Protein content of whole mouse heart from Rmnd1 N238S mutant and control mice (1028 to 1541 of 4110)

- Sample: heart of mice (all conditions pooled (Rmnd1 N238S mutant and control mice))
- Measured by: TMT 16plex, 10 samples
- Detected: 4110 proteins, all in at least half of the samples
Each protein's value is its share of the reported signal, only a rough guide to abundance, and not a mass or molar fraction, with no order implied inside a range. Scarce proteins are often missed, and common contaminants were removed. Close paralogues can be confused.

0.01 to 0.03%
- Alanine--tRNA ligase, mitochondrial (Aars2)
- ATP-dependent translocase ABCB1 (Abcb1a/Abcb1b)
- Iron-sulfur clusters transporter ABCB7, mitochondrial (Abcb7)
- Apoptotic chromatin condensation inducer in the nucleus (Acin1)
- Cytosolic acyl coenzyme A thioester hydrolase (Acot7)
- Acyl-coenzyme A thioesterase 9, mitochondrial (Acot9/Acot10)
- Malonate--CoA ligase ACSF3, mitochondrial (Acsf3)
- Actin-related protein 10 (Actr10)
- Alpha-centractin (Actr1a)
- Actin-related protein 2 (Actr2)
- AarF domain-containing protein kinase 1 (Adck1)
- Adenylate cyclase type 6 (Adcy6)
- Gamma-adducin (Add3)
- ADP-ribosylhydrolase ARH1 (Adprh)
- ATPase family gene 2 protein homolog A (Afg2a)
- Mitochondrial inner membrane m-AAA protease component AFG3L1 (Afg3l1)
- Agrin (Agrn)
- S-adenosylhomocysteine hydrolase-like protein 1 (Ahcyl1)
- Aldo-keto reductase family 1 member A1 (Akr1a1)
- Aldo-keto reductase family 1 member B7 (Akr1b7)
- RAC-beta serine/threonine-protein kinase (Akt2)
- Delta-aminolevulinic acid dehydratase (Alad)
- Delta-1-pyrroline-5-carboxylate synthase (Aldh18a1)
- Aldehyde dehydrogenase family 3 member A2 (Aldh3a2)
- Alpha-aminoadipic semialdehyde dehydrogenase (Aldh7a1)
- Acidic leucine-rich nuclear phosphoprotein 32 family member A (Anp32a)
- Annexin A4 (Anxa4)
- AP-1 complex subunit gamma-1 (Ap1g1)
- AP-1 complex subunit mu-1 (Ap1m1)
- AP-2 complex subunit beta (Ap2b1)
- Apolipoprotein E (Apoe)
- ADP-ribosylation factor 2 (Arf2/Arf1/Arf3)
- Rho guanine nucleotide exchange factor 7 (Arhgef7)
- Actin-related protein 2/3 complex subunit 1A (Arpc1a)
- Actin-related protein 2/3 complex subunit 5-like protein (Arpc5l)
- Bifunctional purine biosynthesis protein ATIC (Atic)
- Copper transport protein ATOX1 (Atox1)
- Endoplasmic reticulum transmembrane helix translocase (Atp13a1)
- V-type proton ATPase 116 kDa subunit a 1 (Atp6v0a1)
- V-type proton ATPase subunit B, brain isoform (Atp6v1b2)
- V-type proton ATPase subunit E 1 (Atp6v1e1)
- ATP synthase mitochondrial F1 complex assembly factor 2 (Atpaf2)
- Transcriptional regulator ATRX (Atrx)
- Methylglutaconyl-CoA hydratase, mitochondrial (Auh)
- BAG family molecular chaperone regulator 2 (Bag2)
- 2-oxoisovalerate dehydrogenase subunit alpha, mitochondrial (Bckdha)
- Bcl-2-associated transcription factor 1 (Bclaf1)
- Protein bicaudal D homolog 2 (Bicd2)
- Biliverdin reductase A (Blvra)
- BolA-like protein 3 (Bola3)
- Bisphosphoglycerate mutase (Bpgm)
- Basigin (Bsg)
- eIF5-mimic protein 2 (Bzw1)
- Voltage-dependent L-type calcium channel subunit alpha-1C (Cacna1c)
- Voltage-dependent L-type calcium channel subunit beta-2 (Cacnb2)
- Multifunctional protein CAD (Cad)
- Calcium/calmodulin-dependent protein kinase type 1 (Camk1)
- Calcium/calmodulin-dependent protein kinase type II subunit gamma (Camk2g)
- Caprin-1 (Caprin1)
- Carbonyl reductase [NADPH] 1 (Cbr1)
- Carbonyl reductase [NADPH] 2 (Cbr2)
- Cell division cycle and apoptosis regulator protein 1 (Ccar1)
- Cell cycle and apoptosis regulator protein 2 (Ccar2)
- Mitochondrial potassium channel (Ccdc51)
- Hsp90 co-chaperone Cdc37 (Cdc37)
- Serine/threonine-protein kinase MRCK beta (Cdc42bpb)
- Cell division cycle 5-like protein (Cdc5l)
- CUGBP Elav-like family member 1 (Celf1)
- Centromere protein V (Cenpv)
- Chromodomain-helicase-DNA-binding protein 4 (Chd4)
- Charged multivesicular body protein 4b (Chmp4b)
- Cysteine and histidine-rich domain-containing protein 1 (Chordc1)
- Anamorsin (Ciapin1)
- Chloride intracellular channel protein 5 (Clic5)
- Clathrin interactor 1 (Clint1)
- Mitochondrial disaggregase (Clpb)
- ATP-dependent Clp protease proteolytic subunit, mitochondrial (Clpp)
- Clathrin light chain A (Clta)
- N-acylneuraminate cytidylyltransferase (Cmas)
- Carboxymethylenebutenolidase homolog (Cmbl)
- UMP-CMP kinase (Cmpk1)
- UMP-CMP kinase 2, mitochondrial (Cmpk2)
- CCHC-type zinc finger nucleic acid binding protein (Cnbp)
- Cytosolic non-specific dipeptidase (Cndp2)
- Calponin-2 (Cnn2)
- Cytochrome c oxidase assembly factor 3 homolog, mitochondrial (Coa3)
- Cytochrome c oxidase assembly factor 7 (Coa7)
- Collagen alpha-1(XIV) chain (Col14a1)
- Collagen alpha-1(I) chain (Col1a1)
- Coatomer subunit gamma-1 (Copg1)
- Coatomer subunit gamma-2 (Copg2)
- COP9 signalosome complex subunit 5 (Cops5)
- COP9 signalosome complex subunit 6 (Cops6)
- COP9 signalosome complex subunit 8 (Cops8)
- Ubiquinone biosynthesis O-methyltransferase, mitochondrial (Coq3)
- Ubiquinone biosynthesis monooxygenase COQ6, mitochondrial (Coq6)
- NADPH-dependent 3-demethoxyubiquinone 3-hydroxylase, mitochondrial (Coq7)
- Coronin-1C (Coro1c)
- Coronin-6 (Coro6)
- Heme A synthase COX15 (Cox15)
- Cytochrome c oxidase copper chaperone (Cox17)
- Cytochrome c oxidase subunit 6C (Cox6c)
- Cytochrome c oxidase subunit 7A2-like, mitochondrial (Cox7a2l)
- Oxygen-dependent coproporphyrinogen-III oxidase, mitochondrial (Cpox)
- Serine/threonine-protein phosphatase CPPED1 (Cpped1)
- Carboxypeptidase Q (Cpq)
- Cleavage and polyadenylation specificity factor subunit 6 (Cpsf6)
- Adapter molecule crk (Crk)
- Exportin-2 (Cse1l)
- Casein kinase II subunit beta (Csnk2b)
- Chondroitin sulfate proteoglycan 4 (Cspg4)
- Cystatin-B (Cstb)
- Catenin delta-1 (Ctnnd1)
- CTP synthase 1 (Ctps1)
- Cathepsin B (Ctsb)
- Src substrate cortactin (Cttn)
- Cullin-2 (Cul2)
- Cullin-3 (Cul3)
- Cullin-4A (Cul4a/Cul4b)
- Cytoplasmic FMR1-interacting protein 1 (Cyfip1)
- CXXC motif containing zinc binding protein (Czib)
- Disheveled-associated activator of morphogenesis 1 (Daam1)
- Small ribosomal subunit protein mS29 (Dap3)
- Aspartate--tRNA ligase, mitochondrial (Dars2)
- Putative hydrolase DDAH2 (Ddah2)
- D-dopachrome decarboxylase (Ddt)
- Probable ATP-dependent RNA helicase DDX17 (Ddx17)
- ATP-dependent RNA helicase DDX19A (Ddx19a)
- Probable ATP-dependent RNA helicase DDX46 (Ddx46)
- Probable ATP-dependent RNA helicase DDX6 (Ddx6)
- Dihydroorotate dehydrogenase (quinone), mitochondrial (Dhodh)
- Dehydrogenase/reductase SDR family member 11 (Dhrs11)
- Dehydrogenase/reductase SDR family member 7C (Dhrs7c)
- Diablo IAP-binding mitochondrial protein (Diablo)
- Disks large homolog 1 (Dlg1)
- DnaJ homolog subfamily A member 1 (Dnaja1)
- Mitochondrial import inner membrane translocase subunit TIM14 (Dnajc19)
- DnaJ homolog subfamily C member 7 (Dnajc7)
- Aspartyl aminopeptidase (Dnpep)
- Dystrobrevin alpha (Dtna)
- Evolutionarily conserved signaling intermediate in Toll pathway, mitochondrial (Ecsit)
- 116 kDa U5 small nuclear ribonucleoprotein component (Eftud2)
- Eukaryotic translation initiation factor 2 subunit 3, X-linked (Eif2s3x)
- Eukaryotic translation initiation factor 3 subunit D (Eif3d)
- Eukaryotic translation initiation factor 3 subunit G (Eif3g)
- Eukaryotic initiation factor 4A-III (Eif4a3)
- Eukaryotic translation initiation factor 5B (Eif5b)
- Zinc phosphodiesterase ELAC protein 2 (Elac2)
- ELAV-like protein 1 (Elavl1)
- EMILIN-1 (Emilin1)
- EMILIN-2 (Emilin2)
- Glutamyl aminopeptidase (Enpep)
- Epoxide hydrolase 1 (Ephx1)
- ELKS/Rab6-interacting/CAST family member 1 (Erc1)
- Erlin-2 (Erlin2)
- Eukaryotic peptide chain release factor subunit 1 (Etf1)
- Persulfide dioxygenase ETHE1, mitochondrial (Ethe1)
- Exocyst complex component 4 (Exoc4)
- Exocyst complex component 8 (Exoc8)
- Oxaloacetate tautomerase Fahd2a, mitochondrial (Fahd2a)
- Protein FAM136A (Fam136a)
- Protein FAM210A (Fam210a)
- Fatty acid synthase (Fasn)
- F-box only protein 40 (Fbxo40)
- Ferrochelatase, mitochondrial (Fech)
- Fermitin family homolog 3 (Fermt3)
- FH1/FH2 domain-containing protein 3 (Fhod3)
- Filamin-A-interacting protein 1 (Filip1)
- Mitochondrial fission 1 protein (Fis1)
- Acyl-coenzyme A diphosphatase FITM2 (Fitm2)
- FAD-dependent oxidoreductase domain-containing protein 1 (Foxred1)
- Ferritin heavy chain (Fth1)
- Neutral alpha-glucosidase AB (Ganab)
- Glutaryl-CoA dehydrogenase, mitochondrial (Gcdh)
- Ribosome-releasing factor 2, mitochondrial (Gfm2)
- Growth hormone-inducible transmembrane protein (Ghitm)
- GTPase IMAP family member 4 (Gimap4)
- Glutaredoxin-1 (Glrx)
- Glutaredoxin-3 (Glrx3)
- Glutaminase kidney isoform, mitochondrial (Gls)
- GMP reductase 1 (Gmpr)
- Guanine nucleotide-binding protein G(o) subunit alpha (Gnao1)
- Guanine nucleotide-binding protein G(s) subunit alpha isoforms short (Gnas)
- Guanine nucleotide-binding protein G(I)/G(S)/G(T) subunit beta-1 (Gnb1)
- Dihydroxyacetone phosphate acyltransferase (Gnpat)
- Glypican-1 (Gpc1)
- Glycerophosphocholine phosphodiesterase GPCPD1 (Gpcpd1)
- Growth factor receptor-bound protein 2 (Grb2)
- Glyoxylate reductase/hydroxypyruvate reductase (Grhpr)
- G-rich sequence factor 1 (Grsf1)
- Glycogen synthase kinase-3 beta (Gsk3b)
- Glutathione reductase, mitochondrial (Gsr)
- Glutathione S-transferase A4 (Gsta4)
- Maleylacetoacetate isomerase (Gstz1)
- General transcription factor 3C polypeptide 1 (Gtf3c1)
- Guanylate cyclase soluble subunit beta-1 (Gucy1b1)
- Glycogenin-1 (Gyg1)
- Histone H1.5 (H1-5)
- Holocytochrome c-type synthase (Hccs)
- Haloacid dehalogenase-like hydrolase domain-containing 5 (Hdhd5)
- E3 ubiquitin-protein ligase HECTD1 (Hectd1)
- Protein-cysteine N-palmitoyltransferase HHAT-like protein (Hhatl)
- High mobility group protein B3 (Hmgb3)
- Heme oxygenase 2 (Hmox2)
- Heterogeneous nuclear ribonucleoprotein A0 (Hnrnpa0)
- Heterogeneous nuclear ribonucleoprotein A1 (Hnrnpa1)
- Heterogeneous nuclear ribonucleoprotein A/B (Hnrnpab)
- Heterogeneous nuclear ribonucleoprotein H2 (Hnrnph2)
- Heterogeneous nuclear ribonucleoprotein U-like protein 1 (Hnrnpul1)
- Homer protein homolog 1 (Homer1)
- Hippocalcin-like protein 1 (Hpcal1/Hpca)
- Hypoxanthine-guanine phosphoribosyltransferase (Hprt1)
- Estradiol 17-beta-dehydrogenase 11 (Hsd17b11)
- (3R)-3-hydroxyacyl-CoA dehydrogenase (Hsd17b8)
- Heat shock 70 kDa protein 12B (Hspa12b)
- Heat shock protein beta-6 (Hspb6)
- Heat shock protein beta-8 (Hspb8)
- Heat shock protein 105 kDa (Hsph1)
- 17S U2 SnRNP complex component HTATSF1 (Htatsf1)
- Iron-sulfur cluster assembly factor IBA57, mitochondrial (Iba57)
- Ig gamma-2A chain C region secreted form (Igh-1a)
- Inositol monophosphatase 1 (Impa1)
- Inositol monophosphatase 2 (Impa2)
- Phosphatidylinositol 3,4,5-trisphosphate 5-phosphatase 2 (Inppl1)
- Insulin receptor (Insr)
- Integrin alpha-1 (Itga1)
- Integrin alpha-IIb (Itga2b)
- Integrin alpha-5 (Itga5)
- Integrin alpha-V (Itgav)
- Integrin beta-3 (Itgb3)
- Inter alpha-trypsin inhibitor, heavy chain 4 (Itih4)
- KN motif and ankyrin repeat domain-containing protein 2 (Kank2)
- KN motif and ankyrin repeat domain-containing protein 3 (Kank3)
- Kinesin light chain 1 (Klc1)
- Importin subunit alpha-3 (Kpna4)
- Kynurenine--oxoglutarate transaminase 3 (Kyat3)
- Serine beta-lactamase-like protein LACTB, mitochondrial (Lactb)
- La-related protein 1 (Larp1)
- La-related protein 7 (Larp7)
- Protein ERGIC-53 (Lman1)
- Vesicular integral-membrane protein VIP36 (Lman2)
- LIM and cysteine-rich domains protein 1 (Lmcd1)
- Endoplasmic reticulum junction formation protein lunapark (Lnpk)
- Prolow-density lipoprotein receptor-related protein 1 (Lrp1)
- Alpha-2-macroglobulin receptor-associated protein (Lrpap1)
- Leucine-rich repeat-containing protein 39 (Lrrc39)
- Leucine-rich repeat-containing protein 47 (Lrrc47)
- Leucine-rich repeat flightless-interacting protein 2 (Lrrfip2)
- Latent-transforming growth factor beta-binding protein 4 (Ltbp4)
- Putative RNA-binding protein Luc7-like 2 (Luc7l2)
- Lumican (Lum)
- Acyl-protein thioesterase 1 (Lypla1)
- Protein LZIC (Lzic)
- Protein mago nashi homolog (Magoh/Magohb)
- Microtubule-associated protein 1S (Map1s)
- Mitogen-activated protein kinase 1 (Mapk1)
- Mitogen-activated protein kinase 3 (Mapk3)
- MAP kinase-activated protein kinase 2 (Mapkapk2)
- Microtubule-associated protein tau (Mapt)
- Methionine--tRNA ligase, cytoplasmic (Mars1)
- S-adenosylmethionine synthase isoform type-2 (Mat2a)
- Muscleblind-like protein 1 (Mbnl1/Mbnl2)
- Cell surface glycoprotein MUC18 (Mcam)
- Enoyl-[acyl-carrier-protein] reductase, mitochondrial (Mecr)
- Mitofusin-2 (Mfn2)
- Glutathione S-transferase 3, mitochondrial (Mgst3)
- Transport and Golgi organization protein 1 homolog (Mia3)
- Mitochondrial intermediate peptidase (Mipep)
- Protein MIX23 (Mix23)
- Mitochondrial pyruvate carrier 2 (Mpc2)
- Large ribosomal subunit protein uL1m (Mrpl1)
- Large ribosomal subunit protein bL19m (Mrpl19)
- Large ribosomal subunit protein uL22m (Mrpl22)
- Large ribosomal subunit protein bL28m (Mrpl28)
- Large ribosomal subunit protein mL37 (Mrpl37)
- Large ribosomal subunit protein mL44 (Mrpl44)
- Large ribosomal subunit protein uL29m (Mrpl47)
- Small ribosomal subunit protein mS23 (Mrps23)
- Small ribosomal subunit protein mS26 (Mrps26)
- Small ribosomal subunit protein mS35 (Mrps35)
- Small ribosomal subunit protein bS6m (Mrps6)
- Small ribosomal subunit protein uS7m (Mrps7)
- Mitochondrial peptide methionine sulfoxide reductase (Msra)
- S-methyl-5'-thioadenosine phosphorylase (Mtap)
- Mitochondrial fission process protein 1 (Mtfp1)
- NADH-ubiquinone oxidoreductase chain 4 (Mtnd4)
- Myotrophin (Mtpn)
- Mitochondrial transcription rescue factor 1 (Mtres1)
- Metaxin-1 (Mtx1)
- Myeloid-associated differentiation marker (Myadm)
- Myb-binding protein 1A (Mybbp1a)
- MYG1 exonuclease (Myg1)
- Myopalladin (Mypn)
- N-alpha-acetyltransferase 25, NatB auxiliary subunit (Naa25)
- NAD kinase 2, mitochondrial (Nadk2)
- Nuclear autoantigenic sperm protein (Nasp)
- Nuclear cap-binding protein subunit 1 (Ncbp1)
- SH2/SH3 adapter protein Nck1 (Nck1)
- Nck-associated protein 1 (Nckap1)
- Acyl carrier protein, mitochondrial (Ndufab1)
- Complex I intermediate-associated protein 30, mitochondrial (Ndufaf1)
- NADH dehydrogenase [ubiquinone] 1 alpha subcomplex assembly factor 4 (Ndufaf4)
- NADH dehydrogenase [ubiquinone] 1 beta subcomplex subunit 3 (Ndufb3)
- NADH dehydrogenase [ubiquinone] 1 beta subcomplex subunit 6 (Ndufb6)
- NADH dehydrogenase [ubiquinone] iron-sulfur protein 5 (Ndufs5)
- E3 ubiquitin-protein ligase NEDD4 (Nedd4)
- Ubiquitin-like protein NEDD8 (Nedd8)
- Neudesin (Nenf)
- Nestin (Nes)
- Nuclear factor 1 X-type (Nfix)
- Neurolysin, mitochondrial (Nln)
- Nitric oxide-associated protein 1 (Noa1)
- Nucleolar protein 56 (Nop56)
- Probable aminopeptidase NPEPL1 (Npepl1)
- Nardilysin (Nrdc)
- NSFL1 cofactor p47 (Nsfl1c)
- Nuclear migration protein nudC (Nudc)
- Nuclear pore complex protein Nup155 (Nup155)
- Nuclear pore complex protein Nup93 (Nup93)
- Ornithine aminotransferase, mitochondrial (Oat)
- UDP-N-acetylglucosamine--peptide N-acetylglucosaminyltransferase 110 kDa subunit (Ogt)
- 5-oxoprolinase (Oplah)
- Oxidoreductase NAD-binding domain-containing protein 1 (Oxnad1)
- Phosphofurin acidic cluster sorting protein 1 (Pacs1)
- Serine/threonine-protein kinase PAK 2 (Pak2)
- Protein PALS2 (Pals2)
- 4'-phosphopantetheine phosphatase (Pank4)
- Presenilin-associated rhomboid-like protein, mitochondrial (Parl)
- Poly(rC)-binding protein 1 (Pcbp1)
- Phosphoenolpyruvate carboxykinase [GTP], mitochondrial (Pck2)
- Pericentriolar material 1 protein (Pcm1)
- Protein-L-isoaspartate(D-aspartate) O-methyltransferase (Pcmt1)
- 28 kDa heat- and acid-stable phosphoprotein (Pdap1)
- [Pyruvate dehydrogenase (acetyl-transferring)] kinase isozyme 1, mitochondrial (Pdk1)
- PDZ and LIM domain protein 3 (Pdlim3)
- PDZ and LIM domain protein 7 (Pdlim7)
- [Pyruvate dehydrogenase [acetyl-transferring]]-phosphatase 1, mitochondrial (Pdp1)
- Sister chromatid cohesion protein PDS5 homolog B (Pds5b)
- PGC-1 and ERR-induced regulator in muscle protein 1 (Perm1)
- Peroxisomal biogenesis factor 19 (Pex19)
- Phosphoribosylformylglycinamidine synthase (Pfas)
- ATP-dependent 6-phosphofructokinase, liver type (Pfkl)
- ATP-dependent 6-phosphofructokinase, platelet type (Pfkp)
- Phosphoglycerate mutase 1 (Pgam1)
- Serine/threonine-protein phosphatase PGAM5, mitochondrial (Pgam5)
- 6-phosphogluconolactonase (Pgls)
- Phytanoyl-CoA dioxygenase, peroxisomal (Phyh)
- Peptidyl-prolyl cis-trans isomerase NIMA-interacting 1 (Pin1)
- Perilipin-2 (Plin2)
- Procollagen-lysine,2-oxoglutarate 5-dioxygenase 1 (Plod1)
- Phosphomannomutase 2 (Pmm2)
- Calcium-independent phospholipase A2-gamma (Pnpla8)
- Polymerase delta-interacting protein 2 (Poldip2)
- Peptidyl-prolyl cis-trans isomerase C (Ppic)
- Inositol hexakisphosphate and diphosphoinositol-pentakisphosphate kinase 2 (Ppip5k2)
- Protein phosphatase 1A (Ppm1a)
- Protein phosphatase 1G (Ppm1g)
- Protein phosphatase methylesterase 1 (Ppme1)
- Protein phosphatase 1 regulatory subunit 7 (Ppp1r7)
- Serine/threonine-protein phosphatase 2A 55 kDa regulatory subunit B alpha isoform (Ppp2r2a)
- Serine/threonine-protein phosphatase 2A 56 kDa regulatory subunit alpha isoform (Ppp2r5a)
- Protein phosphatase 3 catalytic subunit alpha (Ppp3ca)
- Serine/threonine-protein phosphatase 5 (Ppp5c)
- Serine/threonine-protein phosphatase 6 regulatory subunit 1 (Ppp6r1)
- Proline dehydrogenase 1, mitochondrial (Prodh)
- Pre-mRNA-processing factor 19 (Prpf19)
- Pre-mRNA-processing factor 40 homolog A (Prpf40a)
- PC4 and SFRS1-interacting protein (Psip1)
- Proteasome subunit alpha type-4 (Psma4)
- Proteasome subunit alpha type-5 (Psma5)
- Proteasome subunit beta type-6 (Psmb6)
- Proteasome subunit beta type-7 (Psmb7)
- 26S proteasome non-ATPase regulatory subunit 5 (Psmd5)
- 26S proteasome non-ATPase regulatory subunit 7 (Psmd7)
- Polypyrimidine tract-binding protein 3 (Ptbp3)
- Tyrosine-protein phosphatase non-receptor type 11 (Ptpn11)
- Poly(U)-binding-splicing factor PUF60 (Puf60)
- Transcriptional regulator protein Pur-beta (Purb)
- Peroxidasin homolog (Pxdn)
- Paxillin (Pxn)
- UPF0598 protein C8orf82 homolog (Q8VE95)
- Dihydropteridine reductase (Qdpr)
- Ras-related protein Rab-12 (Rab12)
- Ras-related protein Rab-18 (Rab18)
- Ras-related protein Rab-6A (Rab6a)
- Geranylgeranyl transferase type-2 subunit alpha (Rabggta)
- Ras-related C3 botulinum toxin substrate 1 (Rac1/Rac3/Rac2)
- Ras-related protein Ral-B (Ralb)
- RNA-binding protein 39 (Rbm39)
- Retinol dehydrogenase 14 (Rdh14)
- Receptor expression-enhancing protein 5 (Reep5)
- Mitochondrial Rho GTPase 1 (RHOT1)
- Mitochondrial Rho GTPase 2 (Rhot2)
- Rho family-interacting cell polarization regulator 1 (Ripor1)
- Aminopeptidase B (Rnpep)
- Large ribosomal subunit protein uL13 (Rpl13a)
- Large ribosomal subunit protein eL20 (Rpl18a)
- Large ribosomal subunit protein eL19 (Rpl19)
- Large ribosomal subunit protein eL24 (Rpl24)
- Large ribosomal subunit protein uL24 (Rpl26)
- Large ribosomal subunit protein eL27 (Rpl27)
- Large ribosomal subunit protein eL28 (Rpl28)
- Large ribosomal subunit protein eL29 (Rpl29)
- Large ribosomal subunit protein eL34 (Rpl34)
- Large ribosomal subunit protein eL42 (Rpl36a)
- Large ribosomal subunit protein eL43 (Rpl37a)
- Large ribosomal subunit protein eL38 (Rpl38)
- Large ribosomal subunit protein uL6 (Rpl9)
- Large ribosomal subunit protein P1 (Rplp1)
- Small ribosomal subunit protein eS10 (Rps10)
- Small ribosomal subunit protein uS8 (Rps15a)
- Small ribosomal subunit protein uS9 (Rps16)
- Small ribosomal subunit protein eS17 (Rps17)
- Small ribosomal subunit protein eS19 (Rps19)
- Small ribosomal subunit protein eS24 (Rps24)
- Small ribosomal subunit protein eS25 (Rps25)
- Small ribosomal subunit protein eS27-like (Rps27l/Rps27)
- Small ribosomal subunit protein eS7 (Rps7)
- Small ribosomal subunit protein uS4 (Rps9)
- RNA transcription, translation and transport factor protein (RTRAF)
- RuvB-like 1 (Ruvbl1)
- RuvB-like 2 (Ruvbl2)
- Protein S100-A1 (S100a1)
- Protein S100-A10 (S100a10)
- Sacsin (Sacs)
- SUMO-activating enzyme subunit 1 (Sae1)
- U4/U6.U5 tri-snRNP-associated protein 1 (Sart1)
- Spliceosome associated factor 3, U4/U6 recycling protein (Sart3)
- Sec1 family domain-containing protein 1 (Scfd1)
- Secernin-3 (Scrn3)
- Protein SEC13 homolog (Sec13)
- Protein transport protein Sec61 subunit alpha isoform 1 (Sec61a1)
- Septin-9 (Septin9)
- Alpha-1-antitrypsin 1-4 (Serpina1d)
- Splicing factor 3B subunit 3 (Sf3b3)
- Alpha-sarcoglycan (Sgca)
- Small glutamine-rich tetratricopeptide repeat-containing protein alpha (Sgta)
- SH3 domain-binding glutamic acid-rich protein (Sh3bgr)
- Adapter Sh3bgrl (Sh3bgrl)
- SH3 and multiple ankyrin repeat domains protein 3 (Shank3)
- Sodium-dependent phosphate transporter 2 (Slc20a2)
- Mitochondrial glutamate carrier 1 (Slc25a22)
- Mitochondrial outer membrane protein SLC25A46 (Slc25a46)
- Amino acid transporter heavy chain SLC3A2 (Slc3a2)
- SAFB-like transcription modulator (Sltm)
- SWI/SNF complex subunit SMARCC2 (Smarcc2)
- U1 small nuclear ribonucleoprotein 70 kDa (Snrnp70)
- U1 small nuclear ribonucleoprotein A (Snrpa)
- Sorting nexin-5 (Snx5)
- Sorting nexin-6 (Snx6)
- Superoxide dismutase [Cu-Zn] (Sod1)
- Sorbitol dehydrogenase (Sord)
- Sorcin (Sri)
- Signal recognition particle subunit SRP54 (Srp54)
- Signal recognition particle subunit SRP68 (Srp68)
- Serine/arginine repetitive matrix protein 2 (Srrm2)
- Serine/arginine-rich splicing factor 3 (Srsf3)
- Serine/arginine-rich splicing factor 6 (Srsf6)
- Signal transducer and activator of transcription 5B (Stat5b)
- Dolichyl-diphosphooligosaccharide--protein glycosyltransferase subunit STT3A (Stt3a)
- Syntaxin-binding protein 3 (Stxbp3)
- Sulfite oxidase, mitochondrial (Suox)
- Synaptojanin-2-binding protein (Synj2bp)
- Synaptopodin (Synpo)
- Transforming acidic coiled-coil-containing protein 2 (Tacc2)
- TAR DNA-binding protein 43 (Tardbp)
- Threonine--tRNA ligase 2, cytoplasmic (Tars3)
- TBC1 domain family member 4 (Tbc1d4)
- Tubulin-specific chaperone A (Tbca)
- FAST kinase domain-containing protein 4 (Tbrg4)
- Transcription elongation regulator 1 (Tcerg1)
- Very-long-chain enoyl-CoA reductase (Tecr)
- Transforming growth factor-beta-induced protein ig-h3 (Tgfbi)
- Mitochondrial import inner membrane translocase subunit Tim8 A (Timm8a1)
- Mitochondrial import inner membrane translocase subunit Tim9 (Timm9)
- Tubulointerstitial nephritis antigen-like (Tinagl1)
- Tight junction protein 2 (Tjp2)
- Voltage-gated monoatomic cation channel TMEM109 (Tmem109)
- Transmembrane protein 143 (Tmem143)
- Trimeric intracellular cation channel type A (Tmem38a)
- Trimethyllysine dioxygenase, mitochondrial (Tmlhe)
- Tropomodulin-3 (Tmod3)
- 182 kDa tankyrase-1-binding protein (Tnks1bp1)
- TOM1-like protein 2 (Tom1l2)
- DNA topoisomerase 1 (Top1)
- Tumor protein D54 (Tpd52l2)
- Triadin (Trdn)
- Transcription intermediary factor 1-beta (Trim28)
- Tubulin alpha-4A chain (Tuba4a)
- Tubulin beta-2A chain (Tubb2a/Tubb2b)
- Tubulin beta-5 chain (Tubb5)
- Splicing factor U2AF 65 kDa subunit (U2af2)
- NEDD8-activating enzyme E1 catalytic subunit (Uba3)
- SUMO-conjugating enzyme UBC9 (Ube2i)
- Ubiquitin-conjugating enzyme E2 N (Ube2n)
- Ubiquitin-conjugating enzyme E2 variant 1 (Ube2v1/Ube2v2)
- Ubiquitin-conjugating enzyme E2 Z (Ube2z)
- UBX domain-containing protein 4 (Ubxn4)
- Putative mitochondrial transporter UCP3 (Ucp3)
- Cytochrome b-c1 complex subunit 7 (Uqcrb)
- Ubiquitin carboxyl-terminal hydrolase 24 (Usp24)
- Ubiquitin carboxyl-terminal hydrolase 28 (Usp28)
- Ubiquitin carboxyl-terminal hydrolase 7 (Usp7)
- Vesicle-associated membrane protein-associated protein A (Vapa)
- Valine--tRNA ligase, mitochondrial (Vars2)
- Vasodilator-stimulated phosphoprotein (Vasp)
- Synaptic vesicle membrane protein VAT-1 homolog (Vat1)
- Prefoldin subunit 3 (Vbp1)
- WW domain-binding protein 2 (Wbp2)
- Xaa-Pro aminopeptidase 1 (Xpnpep1)
- Exportin-7 (Xpo7)
- Synaptobrevin homolog YKT6 (Ykt6)
- YTH domain-containing family protein 3 (Ythdf3)
- Zyxin (Zyx)